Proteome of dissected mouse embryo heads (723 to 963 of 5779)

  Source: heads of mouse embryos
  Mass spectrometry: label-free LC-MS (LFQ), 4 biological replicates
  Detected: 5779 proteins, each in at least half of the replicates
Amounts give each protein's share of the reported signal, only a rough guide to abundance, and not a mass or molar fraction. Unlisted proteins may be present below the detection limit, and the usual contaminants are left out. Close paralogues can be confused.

723. Fdps, Farnesyl pyrophosphate synthase	220 ppm
724. Atp5pb, ATP synthase peripheral stalk subunit b, mitochondrial	220 ppm
725. Ndufs1, NADH-ubiquinone oxidoreductase 75 kDa subunit, mitochondrial	220 ppm
726. Metap2, Methionine aminopeptidase 2	220 ppm
727. Rab6a, Ras-related protein Rab-6A	220 ppm
728. Srrt, Serrate RNA effector molecule homolog	220 ppm
729. Dpysl3, Dihydropyrimidinase-related protein 3	220 ppm
730. Hsd17b4, Peroxisomal multifunctional enzyme type 2	220 ppm
731. Otub1, Ubiquitin thioesterase OTUB1	220 ppm
732. Drg1, Developmentally-regulated GTP-binding protein 1	220 ppm
733. Psme3, Proteasome activator complex subunit 3	220 ppm
734. Ogt, UDP-N-acetylglucosamine--peptide N-acetylglucosaminyltransferase 110 kDa subunit	220 ppm
735. Dld, Dihydrolipoyl dehydrogenase, mitochondrial	220 ppm
736. Safb, Scaffold attachment factor B1	220 ppm
737. Tsn, Translin	220 ppm
738. Snrpe, Small nuclear ribonucleoprotein E	220 ppm
739. Hint1, Adenosine 5'-monophosphoramidase HINT1	220 ppm
740. Nmral1, NmrA-like family domain-containing protein 1	220 ppm
741. Wars1, Tryptophan--tRNA ligase, cytoplasmic	220 ppm
742. Txndc5, Thioredoxin domain-containing protein 5	220 ppm
743. Pak2, Serine/threonine-protein kinase PAK 2	220 ppm
744. Hat1, Histone acetyltransferase type B catalytic subunit	220 ppm
745. Adk, Adenosine kinase	220 ppm
746. Ube2k, Ubiquitin-conjugating enzyme E2 K	220 ppm
747. Adss2, Adenylosuccinate synthetase isozyme 2	220 ppm
748. Elp3, Elongator complex protein 3	210 ppm
749. Cndp2, Cytosolic non-specific dipeptidase	210 ppm
750. Rps6ka3, Ribosomal protein S6 kinase alpha-3	210 ppm
751. Eif3g, Eukaryotic translation initiation factor 3 subunit G	210 ppm
752. Iqgap1, Ras GTPase-activating-like protein IQGAP1	210 ppm
753. Abcf1, ATP-binding cassette sub-family F member 1	210 ppm
754. Usp9x, Ubiquitin carboxyl-terminal hydrolase 9X	210 ppm
755. Glg1, Golgi apparatus protein 1	210 ppm
756. Dpysl5, Dihydropyrimidinase-related protein 5	210 ppm
757. Edc4, Enhancer of mRNA-decapping protein 4	210 ppm
758. Nap1l4, Nucleosome assembly protein 1-like 4	210 ppm
759. Pspc1, Paraspeckle component 1	210 ppm
760. Adprh, ADP-ribosylhydrolase ARH1	210 ppm
761. Tuba1a, Tubulin alpha-1A chain	210 ppm
762. Ubr4, E3 ubiquitin-protein ligase UBR4	210 ppm
763. Heatr1, HEAT repeat-containing protein 1	210 ppm
764. Lmnb2, Lamin-B2	210 ppm
765. Galk1, Galactokinase	210 ppm
766. Elob, Elongin-B	210 ppm
767. Nolc1, Nucleolar and coiled-body phosphoprotein 1	210 ppm
768. Mtrex, Exosome RNA helicase MTR4	210 ppm
769. Srp72, Signal recognition particle subunit SRP72	210 ppm
770. Tomm70, Mitochondrial import receptor subunit TOM70	210 ppm
771. Magoh, Protein mago nashi homolog	210 ppm
772. Snrnp40, U5 small nuclear ribonucleoprotein 40 kDa protein	210 ppm
773. Acat2, Acetyl-CoA acetyltransferase, cytosolic	200 ppm
774. Carm1, Histone-arginine methyltransferase CARM1	200 ppm
775. Acin1, Apoptotic chromatin condensation inducer in the nucleus	200 ppm
776. Oat, Ornithine aminotransferase, mitochondrial	200 ppm
777. Ogdh, 2-oxoglutarate dehydrogenase complex component E1	200 ppm
778. Uggt1, UDP-glucose:glycoprotein glucosyltransferase 1	200 ppm
779. Smchd1, Structural maintenance of chromosomes flexible hinge domain-containing protein 1	200 ppm
780. Kpna3, Importin subunit alpha-4	200 ppm
781. Top2b, DNA topoisomerase 2-beta	200 ppm
782. Eif3j1, Eukaryotic translation initiation factor 3 subunit J-A	200 ppm
783. 2900026A02Rik, RIKEN cDNA 2900026A02 gene	200 ppm
784. Lta4h, Leukotriene A-4 hydrolase	200 ppm
785. Prps1, Ribose-phosphate pyrophosphokinase 1	200 ppm
786. Farsa, Phenylalanine--tRNA ligase alpha subunit	200 ppm
787. Snrnp70, U1 small nuclear ribonucleoprotein 70 kDa	200 ppm
788. Rad23b, UV excision repair protein RAD23 homolog B	200 ppm
789. Aimp1, Aminoacyl tRNA synthase complex-interacting multifunctional protein 1	200 ppm
790. Cyb5r3, NADH-cytochrome b5 reductase 3	200 ppm
791. Ppp2r1b, Serine/threonine-protein phosphatase 2A 65 kDa regulatory subunit A beta isoform	200 ppm
792. Mrto4, mRNA turnover protein 4 homolog	200 ppm
793. Rbm25, RNA-binding protein 25	200 ppm
794. Hbb-b1, Hemoglobin subunit beta-1	200 ppm, seen in 3 of 4
795. Cul1, Cullin-1	200 ppm
796. Pdcd6ip, Programmed cell death 6-interacting protein	200 ppm
797. Son, Protein SON	200 ppm
798. Atp6v1a, V-type proton ATPase catalytic subunit A	200 ppm
799. Psmb4, Proteasome subunit beta type-4	190 ppm
800. Snrpa, U1 small nuclear ribonucleoprotein A	190 ppm
801. Csnk2b, Casein kinase II subunit beta	190 ppm
802. Ptbp2, Polypyrimidine tract-binding protein 2	190 ppm
803. Cdc5l, Cell division cycle 5-like protein	190 ppm
804. Npm3, Nucleoplasmin-3	190 ppm
805. Aldh2, Aldehyde dehydrogenase, mitochondrial	190 ppm
806. Isyna1, Inositol-3-phosphate synthase 1	190 ppm
807. Ncbp1, Nuclear cap-binding protein subunit 1	190 ppm
808. Glod4, Glyoxalase domain-containing protein 4	190 ppm
809. Arid1a, AT-rich interactive domain-containing protein 1A	190 ppm
810. Pes1, Pescadillo homolog	190 ppm
811. Cycs, Cytochrome c, somatic	190 ppm
812. Ehd1, EH domain-containing protein 1	190 ppm
813. Celf1, CUGBP Elav-like family member 1	190 ppm
814. Dhfr, Dihydrofolate reductase	190 ppm
815. Ecpas, Proteasome adapter and scaffold protein ECM29	190 ppm
816. Gnl3, Guanine nucleotide-binding protein-like 3	190 ppm
817. Rab14, Ras-related protein Rab-14	190 ppm
818. Smu1, WD40 repeat-containing protein SMU1	190 ppm
819. Coro1c, Coronin-1C	190 ppm
820. Plec, Plectin	190 ppm
821. Bclaf1, Bcl-2-associated transcription factor 1	190 ppm
822. Mest, Mesoderm-specific transcript protein	190 ppm
823. Cops2, COP9 signalosome complex subunit 2	190 ppm
824. Srp68, Signal recognition particle subunit SRP68	190 ppm
825. Aco1, Cytoplasmic aconitate hydratase	190 ppm
826. Chordc1, Cysteine and histidine-rich domain-containing protein 1	190 ppm
827. Ube2v2, Ubiquitin-conjugating enzyme E2 variant 2	190 ppm
828. Psmd14, 26S proteasome non-ATPase regulatory subunit 14	190 ppm
829. Hells, Lymphocyte-specific helicase	190 ppm
830. Ctnnd1, Catenin delta-1	190 ppm
831. Dis3, Exosome complex exonuclease RRP44	190 ppm
832. Itgb1, Integrin beta-1	190 ppm
833. Ddx23, Probable ATP-dependent RNA helicase DDX23	180 ppm
834. Kif15, Kinesin-like protein KIF15	180 ppm
835. Ubap2l, Ubiquitin-associated protein 2-like	180 ppm
836. Myh6, Myosin-6	180 ppm, seen in 3 of 4
837. Gsn, Gelsolin	180 ppm
838. Pdap1, 28 kDa heat- and acid-stable phosphoprotein	180 ppm
839. Larp1, La-related protein 1	180 ppm
840. Lrrc47, Leucine-rich repeat-containing protein 47	180 ppm
841. Sec31a, Protein transport protein Sec31A	180 ppm
842. Snx1, Sorting nexin-1	180 ppm
843. Nup133, Nuclear pore complex protein Nup133	180 ppm
844. Pgm1, Phosphoglucomutase-1	180 ppm
845. Dnm1l, Dynamin-1-like protein	180 ppm
846. Ubtf, Nucleolar transcription factor 1	180 ppm
847. Pgls, 6-phosphogluconolactonase	180 ppm
848. Sart1, U4/U6.U5 tri-snRNP-associated protein 1	180 ppm
849. Kif11, Kinesin-like protein KIF11	180 ppm
850. Flnc, Filamin-C	180 ppm
851. Polr2b, DNA-directed RNA polymerase II subunit RPB2	180 ppm
852. Skp1, S-phase kinase-associated protein 1	180 ppm
853. Pdhb, Pyruvate dehydrogenase E1 component subunit beta, mitochondrial	180 ppm
854. Ranbp3, Ran-binding protein 3	180 ppm
855. Ftl1, Ferritin light chain 1	180 ppm
856. Actbl2, Beta-actin-like protein 2	180 ppm, seen in 3 of 4
857. Atxn2l, Ataxin-2-like protein	180 ppm
858. Pgrmc1, Membrane-associated progesterone receptor component 1	180 ppm
859. Sec61a1, Protein transport protein Sec61 subunit alpha isoform 1	180 ppm
860. Lbr, Delta(14)-sterol reductase LBR	180 ppm
861. Plin3, Perilipin-3	180 ppm
862. Ftsj3, pre-rRNA 2'-O-ribose RNA methyltransferase FTSJ3	180 ppm
863. Uba6, Ubiquitin-like modifier-activating enzyme 6	170 ppm
864. Eif6, Eukaryotic translation initiation factor 6	170 ppm
865. Zc3h15, Zinc finger CCCH domain-containing protein 15	170 ppm
866. Cttn, Src substrate cortactin	170 ppm
867. Pclaf, PCNA-associated factor	170 ppm
868. Prkar1a, cAMP-dependent protein kinase type I-alpha regulatory subunit	170 ppm
869. Gsta4, Glutathione S-transferase A4	170 ppm
870. Sod1, Superoxide dismutase [Cu-Zn]	170 ppm
871. Cul3, Cullin-3	170 ppm
872. Cdk4, Cyclin-dependent kinase 4	170 ppm
873. Hadh, Hydroxyacyl-coenzyme A dehydrogenase, mitochondrial	170 ppm
874. Prpf6, Pre-mRNA-processing factor 6	170 ppm
875. Uchl5, Ubiquitin carboxyl-terminal hydrolase isozyme L5	170 ppm
876. Dctn2, Dynactin subunit 2	170 ppm
877. Pdha1, Pyruvate dehydrogenase E1 component subunit alpha, somatic form, mitochondrial	170 ppm
878. Ipo11, Importin-11	170 ppm
879. Col18a1, Collagen alpha-1(XVIII) chain	170 ppm
880. Wdr36, WD repeat domain 36	170 ppm
881. RTRAF, RNA transcription, translation and transport factor protein	170 ppm
882. Arpc4, Actin-related protein 2/3 complex subunit 4	170 ppm
883. Hp1bp3, Heterochromatin protein 1-binding protein 3	170 ppm
884. Clic1, Chloride intracellular channel protein 1	170 ppm
885. Cul4b, Cullin-4B	170 ppm
886. Supt6h, Transcription elongation factor SPT6	170 ppm
887. Hnrnpdl, Heterogeneous nuclear ribonucleoprotein D-like	170 ppm
888. Lyar, Cell growth-regulating nucleolar protein	170 ppm
889. Msi1, RNA-binding protein Musashi homolog 1	170 ppm
890. Nup50, Nuclear pore complex protein Nup50	170 ppm
891. Uchl1, Ubiquitin carboxyl-terminal hydrolase isozyme L1	160 ppm
892. Znf143, Zinc finger protein 143	160 ppm, seen in 3 of 4
893. Birc6, Dual E2 ubiquitin-conjugating enzyme/E3 ubiquitin-protein ligase BIRC6	160 ppm
894. Myl3, Myosin light chain 3	160 ppm
895. Anxa5, Annexin A5	160 ppm
896. Cbr1, Carbonyl reductase [NADPH] 1	160 ppm
897. Tcof1, Treacle protein	160 ppm
898. Chd2, Chromodomain-helicase-DNA-binding protein 2	160 ppm
899. Plaa, Phospholipase A-2-activating protein	160 ppm
900. Cars1, Cysteine--tRNA ligase, cytoplasmic	160 ppm
901. Ezr, Ezrin	160 ppm
902. Prpf31, U4/U6 small nuclear ribonucleoprotein Prp31	160 ppm
903. Dbi, Acyl-CoA-binding protein	160 ppm
904. Ppp1r7, Protein phosphatase 1 regulatory subunit 7	160 ppm
905. Smarcd1, SWI/SNF-related matrix-associated actin-dependent regulator of chromatin subfamily D member 1	160 ppm
906. Banf1, Barrier-to-autointegration factor	160 ppm
907. Usp7, Ubiquitin carboxyl-terminal hydrolase 7	160 ppm
908. Txlna, Alpha-taxilin	160 ppm
909. Tbcb, Tubulin-folding cofactor B	160 ppm
910. Ddx42, ATP-dependent RNA helicase DDX42	160 ppm
911. Nudt21, Cleavage and polyadenylation specificity factor subunit 5	160 ppm
912. Rfc4, Replication factor C subunit 4	160 ppm
913. Napa, Alpha-soluble NSF attachment protein	160 ppm
914. Ppp1cb, Serine/threonine-protein phosphatase PP1-beta catalytic subunit	160 ppm
915. Mta2, Metastasis-associated protein MTA2	160 ppm
916. Lamb1, Laminin subunit beta-1	160 ppm
917. Sart3, Spliceosome associated factor 3, U4/U6 recycling protein	160 ppm
918. Ldhb, L-lactate dehydrogenase B chain	160 ppm
919. Cox5a, Cytochrome c oxidase subunit 5A, mitochondrial	160 ppm
920. Csnk1a1, Casein kinase I isoform alpha	160 ppm
921. Epb41, Protein 4.1	160 ppm
922. Bag6, Large proline-rich protein BAG6	160 ppm
923. Nup160, Nuclear pore complex protein Nup160	160 ppm
924. Impa1, Inositol monophosphatase 1	160 ppm
925. Pds5a, Sister chromatid cohesion protein PDS5 homolog A	160 ppm
926. Cpsf6, Cleavage and polyadenylation specificity factor subunit 6	160 ppm
927. Pdcd5, Programmed cell death protein 5	160 ppm
928. Mad2l1, Mitotic spindle assembly checkpoint protein MAD2A	160 ppm
929. Idh3a, Isocitrate dehydrogenase [NAD] subunit alpha, mitochondrial	150 ppm
930. Lsm4, U6 snRNA-associated Sm-like protein LSm4	150 ppm
931. Ttr, Transthyretin	150 ppm, seen in 3 of 4
932. Ythdf2, YTH domain-containing family protein 2	150 ppm
933. Tut7, Terminal uridylyltransferase 7	150 ppm
934. Dnpep, Aspartyl aminopeptidase	150 ppm
935. Prpf4, U4/U6 small nuclear ribonucleoprotein Prp4	150 ppm
936. Ddx27, Probable ATP-dependent RNA helicase DDX27	150 ppm
937. Usp14, Ubiquitin carboxyl-terminal hydrolase 14	150 ppm
938. Nup153, Nuclear pore complex protein Nup153	150 ppm
939. Capza1, F-actin-capping protein subunit alpha	150 ppm
940. Actr1a, Alpha-centractin	150 ppm
941. Dctn1, Dynactin subunit 1	150 ppm
942. Cyc1, Cytochrome c1, heme protein, mitochondrial	150 ppm
943. Pnn, Pinin	150 ppm
944. Aimp2, Aminoacyl tRNA synthase complex-interacting multifunctional protein 2	150 ppm
945. Nxf1, Nuclear RNA export factor 1	150 ppm
946. Clasp1, CLIP-associating protein 1	150 ppm
947. Pnp, Purine nucleoside phosphorylase	150 ppm
948. Afg2a, ATPase family gene 2 protein homolog A	150 ppm
949. Pxdn, Peroxidasin homolog	150 ppm
950. Pum3, Pumilio homolog 3	150 ppm
951. Mdk, Midkine	150 ppm
952. Alad, Delta-aminolevulinic acid dehydratase	150 ppm
953. Hip1, Huntingtin-interacting protein 1	150 ppm
954. Ap2m1, AP-2 complex subunit mu	150 ppm
955. Nup214, Nuclear pore complex protein Nup214	150 ppm
956. Mtch2, Mitochondrial carrier homolog 2	150 ppm
957. Xpo7, Exportin-7	150 ppm
958. Ube2m, NEDD8-conjugating enzyme Ubc12	150 ppm
959. Akr1a1, Aldo-keto reductase family 1 member A1	150 ppm
960. Lrrc40, Leucine-rich repeat-containing protein 40	150 ppm
961. P4ha1, Prolyl 4-hydroxylase subunit alpha-1	150 ppm
962. Aldh7a1, Alpha-aminoadipic semialdehyde dehydrogenase	150 ppm
963. Clns1a, Methylosome subunit pICln	150 ppm